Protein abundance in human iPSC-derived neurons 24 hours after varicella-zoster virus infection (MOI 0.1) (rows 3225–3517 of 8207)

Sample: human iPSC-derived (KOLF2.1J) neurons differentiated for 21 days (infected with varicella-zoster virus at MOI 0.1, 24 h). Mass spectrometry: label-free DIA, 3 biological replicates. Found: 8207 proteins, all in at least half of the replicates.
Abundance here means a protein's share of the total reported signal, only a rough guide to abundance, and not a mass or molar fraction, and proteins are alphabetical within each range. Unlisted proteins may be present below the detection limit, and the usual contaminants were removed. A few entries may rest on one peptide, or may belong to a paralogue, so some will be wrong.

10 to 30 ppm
ABCD1 (ATP-binding cassette sub-family D member 1) [P33897]; ABCF3 (ATP-binding cassette sub-family F member 3) [Q9NUQ8]; ABHD11 (sn-1-specific diacylglycerol lipase ABHD11) [Q8NFV4]; ABRAXAS2 (BRISC complex subunit Abraxas 2) [Q15018]; ACOX1 (Peroxisomal acyl-coenzyme A oxidase 1) [Q15067]; ACSL6 (Long-chain-fatty-acid--CoA ligase 6) [Q9UKU0]; ACVR2A/ACVR2B (Activin receptor type-2A) [P27037]; ADGB (Androglobin) [Q8N7X0]; AGO1 (Protein argonaute-1) [Q9UL18]; AKT3 (RAC-gamma serine/threonine-protein kinase) [Q9Y243]; ALG2 (Alpha-1,3/1,6-mannosyltransferase ALG2) [Q9H553]; ALG5 (Dolichyl-phosphate beta-glucosyltransferase) [Q9Y673]; ALS2 (Alsin) [Q96Q42]; APIP (Methylthioribulose-1-phosphate dehydratase) [Q96GX9]; ARGLU1 (Arginine and glutamate-rich protein 1) [Q9NWB6].
ARHGAP12 (Rho GTPase-activating protein 12) [Q8IWW6]; ARHGAP32 (Rho GTPase-activating protein 32) [A7KAX9]; ARHGAP39 (Rho GTPase-activating protein 39) [Q9C0H5]; ARHGEF18 (Rho guanine nucleotide exchange factor 18) [Q6ZSZ5]; ARID1A (AT-rich interactive domain-containing protein 1A) [O14497]; ARID1B (AT-rich interactive domain-containing protein 1B) [Q8NFD5]; ARL10 (ADP-ribosylation factor-like protein 10) [Q8N8L6]; ARMH3 (Armadillo-like helical domain-containing protein 3) [Q5T2E6]; ARPIN (Arpin) [Q7Z6K5]; ASPH (Aspartyl/asparaginyl beta-hydroxylase) [Q12797]; ASTN1 (Astrotactin-1) [O14525]; ATE1 (Arginyl-tRNA--protein transferase 1) [O95260]; ATG2B (Autophagy-related protein 2 homolog B) [Q96BY7]; ATOX1 (Copper transport protein ATOX1) [O00244]; ATP2B3 (Plasma membrane calcium-transporting ATPase 3) [Q16720].
ATP5IF1 (ATPase inhibitor, mitochondrial) [Q9UII2]; ATP6AP2 (Renin receptor) [O75787]; ATP6V1F (V-type proton ATPase subunit F) [Q16864]; ATRX (Transcriptional regulator ATRX) [P46100]; AVL9 (Late secretory pathway protein AVL9 homolog) [Q8NBF6]; BRCC3 (Lys-63-specific deubiquitinase BRCC36) [P46736]; BSN (Protein bassoon) [Q9UPA5]; BTBD17 (BTB/POZ domain-containing protein 17) [A6NE02]; C19orf12 (Protein C19orf12) [Q9NSK7]; CASKIN1 (Caskin-1) [Q8WXD9]; CCDC92 (Coiled-coil domain-containing protein 92) [Q53HC0]; CDC16 (Cell division cycle protein 16 homolog) [Q13042]; CERS4 (Ceramide synthase 4) [Q9HA82]; CERT1 (Ceramide transfer protein) [Q9Y5P4]; CLCN4 (H(+)/Cl(-) exchange transporter 4) [P51793].
CLIP3 (CAP-Gly domain-containing linker protein 3) [Q96DZ5]; CLSTN3 (Calsyntenin-3) [Q9BQT9]; CLVS1 (Clavesin-1) [Q8IUQ0]; CNOT2 (CCR4-NOT transcription complex subunit 2) [Q9NZN8]; COASY (Bifunctional coenzyme A synthase) [Q13057]; COLGALT1 (Procollagen galactosyltransferase 1) [Q8NBJ5]; COMMD2 (COMM domain-containing protein 2) [Q86X83]; COMTD1 (Catechol O-methyltransferase domain-containing protein 1) [Q86VU5]; COPS7A (COP9 signalosome complex subunit 7a) [Q9UBW8]; COX8A (Cytochrome c oxidase subunit 8A, mitochondrial) [P10176]; CPT1C (Palmitoyl thioesterase CPT1C) [Q8TCG5]; CPVL (Probable serine carboxypeptidase CPVL) [Q9H3G5]; CREG1 (Protein CREG1) [O75629]; CSNK1G1 (Casein kinase I isoform gamma-1) [Q9HCP0]; CSTF1 (Cleavage stimulation factor subunit 1) [Q05048].
CTTNBP2NL (CTTNBP2 N-terminal-like protein) [Q9P2B4]; DACH1 (Dachshund homolog 1) [Q9UI36]; DHRS7B (Dehydrogenase/reductase SDR family member 7B) [Q6IAN0]; DHX57 (Putative ATP-dependent RNA helicase DHX57) [Q6P158]; DMXL1 (DmX-like protein 1) [Q9Y485]; DNAJC10 (DnaJ homolog subfamily C member 10) [Q8IXB1]; DNAJC5 (DnaJ homolog subfamily C member 5) [Q9H3Z4]; DOCK4 (Dedicator of cytokinesis protein 4) [Q8N1I0]; DPF2/DPF1/KAT6B/… (Zinc finger protein ubi-d4) [Q92785]; DVL1 (Segment polarity protein dishevelled homolog DVL-1) [O14640]; EARS2 (Nondiscriminating glutamyl-tRNA synthetase EARS2, mitochondrial) [Q5JPH6]; ECEL1 (Endothelin-converting enzyme-like 1) [O95672]; ECHDC1 (Ethylmalonyl-CoA decarboxylase) [Q9NTX5]; EHBP1 (EH domain-binding protein 1) [Q8NDI1]; EMC4 (ER membrane protein complex subunit 4) [Q5J8M3].
EMC6 (ER membrane protein complex subunit 6) [Q9BV81]; EMC8 (ER membrane protein complex subunit 8) [O43402]; EPHA6/EPHA5/EPHA3 (Ephrin type-A receptor 6) [Q9UF33]; EPN1 (Epsin-1) [Q9Y6I3]; ERC2 (ERC protein 2) [O15083]; ERLEC1 (Endoplasmic reticulum lectin 1) [Q96DZ1]; ESYT2 (Extended synaptotagmin-2) [A0FGR8]; ETFDH (Electron transfer flavoprotein-ubiquinone oxidoreductase, mitochondrial) [Q16134]; EXOSC10 (Exosome complex component 10) [Q01780]; EXOSC8 (Exosome complex component RRP43) [Q96B26]; FADS1 (Acyl-CoA (8-3)-desaturase) [O60427]; FBXL15 (F-box/LRR-repeat protein 15) [Q9H469]; FBXL18 (F-box/LRR-repeat protein 18) [Q96ME1]; FERRY3 (Ferry endosomal RAB5 effector complex subunit 3) [Q9NQ89]; FITM2 (Acyl-coenzyme A diphosphatase FITM2) [Q8N6M3].
FMN2 (Formin-2) [Q9NZ56]; FN1 (Fibronectin) [P02751]; FNBP1 (Formin-binding protein 1) [Q96RU3]; FRG1 (Protein FRG1) [Q14331]; FUNDC2 (FUN14 domain-containing protein 2) [Q9BWH2]; GALNT16 (Polypeptide N-acetylgalactosaminyltransferase 16) [Q8N428]; GAN (Gigaxonin) [Q9H2C0]; GATM (Glycine amidinotransferase, mitochondrial) [P50440]; GBA2 (Non-lysosomal glucosylceramidase) [Q9HCG7]; GBF1 (Golgi-specific brefeldin A-resistance guanine nucleotide exchange factor 1) [Q92538]; GCH1 (GTP cyclohydrolase 1) [P30793]; GDE1 (Glycerophosphodiester phosphodiesterase 1) [Q9NZC3]; GEMIN5 (Gem-associated protein 5) [Q8TEQ6]; GFOD2 (Glucose-fructose oxidoreductase domain-containing protein 2) [Q3B7J2]; GNAL (Guanine nucleotide-binding protein G(olf) subunit alpha) [P38405].
GNB5 (Guanine nucleotide-binding protein subunit beta-5) [O14775]; GNE (Bifunctional UDP-N-acetylglucosamine 2-epimerase/N-acetylmannosamine kinase) [Q9Y223]; GOLGA3 (Golgin subfamily A member 3) [Q08378]; GRAMD1A (Protein Aster-A) [Q96CP6]; GTF3C1 (General transcription factor 3C polypeptide 1) [Q12789]; GTPBP4 (GTP-binding protein 4) [Q9BZE4]; HDDC2 (5'-deoxynucleotidase HDDC2) [Q7Z4H3]; HECTD3 (E3 ubiquitin-protein ligase HECTD3) [Q5T447]; HEXB (Beta-hexosaminidase subunit beta) [P07686]; HLCS (Biotin--protein ligase) [P50747]; HMGN4 (High mobility group nucleosome-binding domain-containing protein 4) [O00479]; HSPA14 (Heat shock 70 kDa protein 14) [Q0VDF9]; IDE (Insulin-degrading enzyme) [P14735]; IFT25 (Intraflagellar transport protein 25 homolog) [Q9Y547]; IGSF8 (Immunoglobulin superfamily member 8) [Q969P0].
ILKAP (Integrin-linked kinase-associated serine/threonine phosphatase 2C) [Q9H0C8]; INPP5A (Inositol polyphosphate-5-phosphatase A) [Q14642]; ISCA1 (Iron-sulfur cluster assembly 1 homolog, mitochondrial) [Q9BUE6]; KAZN (Kazrin) [Q674X7]; KGD4 (Alpha-ketoglutarate dehydrogenase component 4) [P82909]; KIF1B (Kinesin-like protein KIF1B) [O60333]; KRT18 (Keratin, type I cytoskeletal 18) [P05783]; LGMN (Legumain) [Q99538]; LMNA (Prelamin-A/C) [P02545]; LONRF2 (LON peptidase N-terminal domain and RING finger protein 2) [Q1L5Z9]; LRCH2 (Leucine-rich repeat and calponin homology domain-containing protein 2) [Q5VUJ6]; LZIC (Protein LZIC) [Q8WZA0]; LZTS1 (Leucine zipper putative tumor suppressor 1) [Q9Y250]; MACROD2 (ADP-ribose glycohydrolase MACROD2) [A1Z1Q3]; MAGI2 (Membrane-associated guanylate kinase, WW and PDZ domain-containing protein 2) [Q86UL8].
MAL2 (Protein MAL2) [Q969L2]; MAP3K12 (Mitogen-activated protein kinase kinase kinase 12) [Q12852]; MAPKAPK5 (MAP kinase-activated protein kinase 5) [Q8IW41]; MEMO1 (Protein MEMO1) [Q9Y316]; METTL13 (eEF1A lysine and N-terminal methyltransferase) [Q8N6R0]; METTL3 (N(6)-adenosine-methyltransferase catalytic subunit METTL3) [Q86U44]; MFF (Mitochondrial fission factor) [Q9GZY8]; MGST1 (Microsomal glutathione S-transferase 1) [P10620]; MICOS13 (MICOS complex subunit MIC13) [Q5XKP0]; MLLT11 (Protein AF1q) [Q13015]; MOB2 (MOB kinase activator 2) [Q70IA6]; MOB3A (MOB kinase activator 3A) [Q96BX8]; MON2 (Protein MON2 homolog) [Q7Z3U7]; MRPL2 (Large ribosomal subunit protein uL2m) [Q5T653]; MRPL20 (Large ribosomal subunit protein bL20m) [Q9BYC9].
MRPL23 (Large ribosomal subunit protein uL23m) [Q16540]; MRPS31 (Small ribosomal subunit protein mS31) [Q92665]; MTOR (Serine/threonine-protein kinase mTOR) [P42345]; MYBBP1A (Myb-binding protein 1A) [Q9BQG0]; MYCBP2 (E3 ubiquitin-protein ligase MYCBP2) [O75592]; MYH14 (Myosin-14) [Q7Z406]; MYO6 (Unconventional myosin-VI) [Q9UM54]; NADK2 (NAD kinase 2, mitochondrial) [Q4G0N4]; NDUFB11 (NADH dehydrogenase [ubiquinone] 1 beta subcomplex subunit 11, mitochondrial) [Q9NX14]; NELFE (Negative elongation factor E) [P18615]; NFS1 (Cysteine desulfurase) [Q9Y697]; NIBAN2 (Protein Niban 2) [Q96TA1]; NIPA1 (Magnesium transporter NIPA1) [Q7RTP0]; NOSIP (Nitric oxide synthase-interacting protein) [Q9Y314]; NRBP2 (Nuclear receptor-binding protein 2) [Q9NSY0].
NT5C3A (Cytosolic 5'-nucleotidase 3A) [Q9H0P0]; NUBPL (Iron-sulfur cluster transfer protein NUBPL) [Q8TB37]; NUCB1 (Nucleobindin-1) [Q02818]; NUP133 (Nuclear pore complex protein Nup133) [Q8WUM0]; NUP214 (Nuclear pore complex protein Nup214) [P35658]; NUP43 (Nucleoporin Nup43) [Q8NFH3]; NUP85 (Nuclear pore complex protein Nup85) [Q9BW27]; NUP88 (Nuclear pore complex protein Nup88) [Q99567]; OGDHL (2-oxoglutarate dehydrogenase-like, mitochondrial) [Q9ULD0]; OSBPL5 (Oxysterol-binding protein-related protein 5) [Q9H0X9]; PCDHA2/PCDHA5 (Protocadherin alpha-2) [Q9Y5H9]; PCNA (Proliferating cell nuclear antigen) [P12004]; PDE4DIP (Myomegalin) [Q5VU43]; PDS5B (Sister chromatid cohesion protein PDS5 homolog B) [Q9NTI5]; PES1 (Pescadillo homolog) [O00541].
PFDN6 (Prefoldin subunit 6) [O15212]; PFKFB4 (6-phosphofructo-2-kinase/fructose-2,6-bisphosphatase 4) [Q16877]; PHACTR4 (Phosphatase and actin regulator 4) [Q8IZ21]; PIGT (GPI-anchor transamidase component PIGT) [Q969N2]; PIK3CA (Phosphatidylinositol 4,5-bisphosphate 3-kinase catalytic subunit alpha isoform) [P42336]; PLCB4 (1-phosphatidylinositol 4,5-bisphosphate phosphodiesterase beta-4) [Q15147]; PLEKHA8 (Pleckstrin homology domain-containing family A member 8) [Q96JA3]; PLOD3 (Multifunctional procollagen lysine hydroxylase and glycosyltransferase LH3) [O60568]; POFUT1 (GDP-fucose protein O-fucosyltransferase 1) [Q9H488]; POLB (DNA polymerase beta) [P06746]; POLR2H (DNA-directed RNA polymerases I, II, and III subunit RPABC3) [P52434]; PPFIA1 (Liprin-alpha-1) [Q13136]; PPIL4 (Peptidyl-prolyl cis-trans isomerase-like 4) [Q8WUA2]; PPP1R14B (Protein phosphatase 1 regulatory subunit 14B) [Q96C90]; PPP1R8 (Nuclear inhibitor of protein phosphatase 1) [Q12972].
PPT2 (Lysosomal thioesterase PPT2) [Q9UMR5]; PPTC7 (Protein phosphatase PTC7 homolog) [Q8NI37]; PRRC1 (Protein PRRC1) [Q96M27]; PRRC2B (Protein PRRC2B) [Q5JSZ5]; PSME4 (Proteasome activator complex subunit 4) [Q14997]; PSMG1 (Proteasome assembly chaperone 1) [O95456]; PTDSS2 (Phosphatidylserine synthase 2) [Q9BVG9]; PTPN12 (Tyrosine-protein phosphatase non-receptor type 12) [Q05209]; PTPRD (Receptor-type tyrosine-protein phosphatase delta) [P23468]; PTPRO (Receptor-type tyrosine-protein phosphatase O) [Q16827]; PVR (Poliovirus receptor) [P15151]; QTRT2 (Queuine tRNA-ribosyltransferase accessory subunit 2) [Q9H974]; RAB24 (Ras-related protein Rab-24) [Q969Q5]; RAF1 (RAF proto-oncogene serine/threonine-protein kinase) [P04049]; RANBP3 (Ran-binding protein 3) [Q9H6Z4].
RASGRP2 (RAS guanyl-releasing protein 2) [Q7LDG7]; RB1CC1 (RB1-inducible coiled-coil protein 1) [Q8TDY2]; RBMS1 (RNA-binding motif, single-stranded-interacting protein 1) [P29558]; RETREG2 (Reticulophagy regulator 2) [Q8NC44]; RGMA (Repulsive guidance molecule A) [Q96B86]; RGS12 (Regulator of G-protein signaling 12) [O14924]; RIMOC1 (RAB7A-interacting MON1-CCZ1 complex subunit 1) [A6NDU8]; RNF157/MGRN1 (E3 ubiquitin ligase RNF157) [Q96PX1]; RNF2 (E3 ubiquitin-protein ligase RING2) [Q99496]; RNGTT (mRNA-capping enzyme) [O60942]; ROMO1 (Reactive oxygen species modulator 1) [P60602]; RPAP3 (RNA polymerase II-associated protein 3) [Q9H6T3]; RPF2 (Ribosome production factor 2 homolog) [Q9H7B2]; RPS6KA1 (Ribosomal protein S6 kinase alpha-1) [Q15418]; RPTOR (Regulatory-associated protein of mTOR) [Q8N122].
RUFY1 (RUN and FYVE domain-containing protein 1) [Q96T51]; SAP30BP (SAP30-binding protein) [Q9UHR5]; SCAI (Protein SCAI) [Q8N9R8]; SCAPER (S phase cyclin A-associated protein in the endoplasmic reticulum) [Q9BY12]; SDHC (Succinate dehydrogenase cytochrome b560 subunit, mitochondrial) [Q99643]; SEC16A (Protein transport protein Sec16A) [O15027]; SELENOW (Selenoprotein W) [P63302]; SERINC3 (Serine incorporator 3) [Q13530]; SH3BP4 (SH3 domain-binding protein 4) [Q9P0V3]; SH3GL2 (Endophilin-A1) [Q99962]; SIGMAR1 (Sigma non-opioid intracellular receptor 1) [Q99720]; SIRT3 (NAD-dependent protein deacetylase sirtuin-3, mitochondrial) [Q9NTG7]; SLAIN2 (SLAIN motif-containing protein 2) [Q9P270]; SLC12A6 (Solute carrier family 12 member 6) [Q9UHW9]; SLC12A7 (Solute carrier family 12 member 7) [Q9Y666].
SLC1A5 (Neutral amino acid transporter B(0)) [Q15758]; SLC23A2 (Solute carrier family 23 member 2) [Q9UGH3]; SLC25A10 (Mitochondrial dicarboxylate carrier) [Q9UBX3]; SLC25A23 (Mitochondrial adenyl nucleotide antiporter SLC25A23) [Q9BV35]; SLC35B4 (Nucleotide sugar transporter SLC35B4) [Q969S0]; SLTM (SAFB-like transcription modulator) [Q9NWH9]; SMCHD1 (Structural maintenance of chromosomes flexible hinge domain-containing protein 1) [A6NHR9]; SMG8 (Nonsense-mediated mRNA decay factor SMG8) [Q8ND04]; SMYD5 (Protein-lysine N-trimethyltransferase SMYD5) [Q6GMV2]; SNF8 (Vacuolar-sorting protein SNF8) [Q96H20]; SPG21 (Maspardin) [Q9NZD8]; SPRYD7 (SPRY domain-containing protein 7) [Q5W111]; SRPK1 (SRSF protein kinase 1) [Q96SB4]; STK38 (Serine/threonine-protein kinase 38) [Q15208]; STX5 (Syntaxin-5) [Q13190].
SUMF2 (Inactive C-alpha-formylglycine-generating enzyme 2) [Q8NBJ7]; SV2B (Synaptic vesicle glycoprotein 2B) [Q7L1I2]; TAMM41 (Phosphatidate cytidylyltransferase, mitochondrial) [Q96BW9]; TBC1D15 (TBC1 domain family member 15) [Q8TC07]; TECPR1 (Tectonin beta-propeller repeat-containing protein 1) [Q7Z6L1]; TENM2 (Teneurin-2) [Q9NT68]; THOC2 (THO complex subunit 2) [Q8NI27]; TIMM17B (Mitochondrial import inner membrane translocase subunit Tim17-B) [O60830]; TIMP2 (Metalloproteinase inhibitor 2) [P16035]; TMEM128 (Transmembrane protein 128) [Q5BJH2]; TMEM178B (Transmembrane protein 178B) [H3BS89]; TMEM198 (Transmembrane protein 198) [Q66K66]; TMEM201 (Transmembrane protein 201) [Q5SNT2]; TMEM245 (Transmembrane protein 245) [Q9H330]; TMEM87A (Transmembrane protein 87A) [Q8NBN3].
TOR1A (Torsin-1A) [O14656]; TPMT (Thiopurine S-methyltransferase) [P51580]; TRAPPC12 (Trafficking protein particle complex subunit 12) [Q8WVT3]; TSC1 (Hamartin) [Q92574]; TSC22D2 (TSC22 domain family protein 2) [O75157]; TTC28 (Tetratricopeptide repeat protein 28) [Q96AY4]; TTC7B (Tetratricopeptide repeat protein 7B) [Q86TV6]; TTL (Tubulin--tyrosine ligase) [Q8NG68]; UBE2R2/CDC34 (Ubiquitin-conjugating enzyme E2 R2) [Q712K3]; UBE4A (Ubiquitin conjugation factor E4 A) [Q14139]; UFL1 (E3 UFM1-protein ligase 1) [O94874]; UGDH (UDP-glucose 6-dehydrogenase) [O60701]; UNC119 (Protein unc-119 homolog A) [Q13432]; UPF3B (Regulator of nonsense transcripts 3B) [Q9BZI7]; USP8 (Ubiquitin carboxyl-terminal hydrolase 8) [P40818].
VPS39 (Vam6/Vps39-like protein) [Q96JC1]; WDR45 (WD repeat domain phosphoinositide-interacting protein 4) [Q9Y484]; WDR6 (tRNA (34-2'-O)-methyltransferase regulator WDR6) [Q9NNW5]; YTHDC1 (YTH domain-containing protein 1) [Q96MU7]; ZC3H4 (Zinc finger CCCH domain-containing protein 4) [Q9UPT8]; ZC3H7B (Zinc finger CCCH domain-containing protein 7B) [Q9UGR2]; ZNF579 (Zinc finger protein 579) [Q8NAF0]; ZNF706 (Zinc finger protein 706) [Q9Y5V0].